Rattus norvegicus Yars1, Tyrosine--tRNA ligase, cytoplasmic

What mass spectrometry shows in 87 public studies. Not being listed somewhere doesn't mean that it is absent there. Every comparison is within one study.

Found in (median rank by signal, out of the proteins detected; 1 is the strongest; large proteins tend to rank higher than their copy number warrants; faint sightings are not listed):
INS-1 cells  no. 130 of 5000 (1 study)
INS-1 832/13 cells  no. 110 of 3200 (1 study)
cortical neurons  no. 210 of 4700 (1 study)
lateral septum  no. 210 of 3800 (1 study)
INS-1E cells  no. 290 of 6300 (2 studies, 70 to 510)
R28 cells  no. 260 of 4200 (1 study)
cardiac fibroblasts  no. 250 of 2800 (1 study)
heart primordium  no. 410 of 7200 (1 study)
primitive heart tube  no. 430 of 7100 (1 study)
NR8383 cells  no. 340 of 3700 (2 studies, 240 to 450)
neurointermediate lobe of pituitary  no. 490 of 7000 (1 study)
PC12 cells  no. 350 of 3600 (3 studies, 340 to 720)
medial prefrontal cortex  no. 400 of 4500 (1 study)
cardiomyocytes  no. 390 of 3500 (4 studies, 240 to 530)
RCS cells  no. 390 of 3400 (1 study)
NR8383 macrophages  no. 250 of 1300 (1 study)
astrocytes  no. 440 of 3700 (1 study)
cardiomyocyte-neuron co-culture  no. 440 of 2500 (1 study)
oligodendrocyte precursor cells  no. 540 of 3400 (1 study)
frontal cortex  no. 760 of 5800 (2 studies, 210 to 1300)
trigeminal ganglion  no. 810 of 4800 (1 study)
medial amygdala  no. 790 of 4500 (1 study)
spinal cord  no. 880 of 5500 (4 studies, 810 to 1500)
thymus  no. 750 of 3800 (1 study)
cerebellar white matter  no. 880 of 4900 (1 study)
hippocampus  no. 860 of 4600 (8 studies, middle half 750 to 1100)
visual cortex  no. 610 of 1900 (1 study)
cerebral cortex  no. 920 of 3900 (1 study)
prostate  no. 910 of 3900 (1 study)
cerebellum molecular layer  no. 1100 of 5100 (1 study)
bone marrow mesenchymal stromal cells  no. 1300 of 7300 (1 study)
neocortex  no. 910 of 3300 (1 study)
liver  no. 890 of 3000 (12 studies, middle half 760 to 940)
brain  no. 910 of 3000 (8 studies, middle half 850 to 1100)
cultured neuronal cells  no. 1300 of 6300 (1 study)
submandibular gland  no. 1200 of 4700 (1 study)
spleen  no. 880 of 2600 (1 study)
C6 cells  no. 640 of 1300 (1 study)
lung  no. 1400 of 5100 (3 studies, 1100 to 1800)
nucleus accumbens  no. 1500 of 5900 (2 studies, 360 to 2700)
spinal dorsal horn  no. 880 of 1700 (1 study)
heart  no. 1400 of 4100 (8 studies, middle half 1100 to 1400)
glomerulus  no. 1700 of 6200 (1 study)
ependymal cells  no. 760 of 1100 (1 study)
skeletal muscle  no. 1100 of 2600 (2 studies, 900 to 1400)
primary hepatocytes  no. 1100 of 2200 (1 study)
testis  no. 1300 of 3000 (4 studies, 1000 to 1500)
heart ventricle  no. 1100 of 2100 (1 study)
kidney  no. 1500 of 4000 (6 studies, 1200 to 2200)
heart left ventricle  no. 1400 of 3400 (3 studies, 950 to 1700)
muscle  no. 980 of 1400 (1 study)
ovary  no. 1300 of 2400 (1 study)
kidney tubules  no. 2100 of 5900 (1 study)
atrial cardiomyocytes  no. 1900 of 4400 (1 study)

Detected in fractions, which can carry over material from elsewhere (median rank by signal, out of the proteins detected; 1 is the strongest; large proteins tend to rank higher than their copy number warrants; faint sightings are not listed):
INS-1E cells, cytoplasm  no. 160 of 6800 (1 study)
frontal cortex, synaptosomes  no. 380 of 6700 (1 study)
NR8383 cells, culture medium  no. 160 of 780 (1 study)
prefrontal cortex, cytosol  no. 280 of 1200 (2 studies, 280 to 290)
cultured neurons, membranes  no. 500 of 2300 (1 study)
PC12 cells, culture medium  no. 520 of 1900 (1 study)
right ventricle, mitochondria  no. 710 of 2500 (1 study)
INS-1E cells, membranes  no. 1400 of 9300 (1 study)

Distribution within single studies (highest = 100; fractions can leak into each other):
liver 100, brain 52, spleen 34, testis 33, down to heart 23
tumor cell spheroids 100, angiotumoroids 74, microvascular fragment spheroids 50
fractions of INS-1E cells: cytoplasm 100, whole 24, membranes 7, nucleus 2

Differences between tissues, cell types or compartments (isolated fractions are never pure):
Rattus norvegicus INS-1E cells | cytoplasm vs total lysate | 3.1× higher (n=3)
Rattus norvegicus INS-1E cells | membrane fraction vs total lysate | 4.1× lower (n=3)
Rattus norvegicus INS-1E cells | nucleus vs total lysate | 11× lower (n=3)
Rattus norvegicus | kidney vs liver | 2× lower (n=3)
Rattus norvegicus | testis vs liver, both fresh frozen | 1.6× lower (n=4)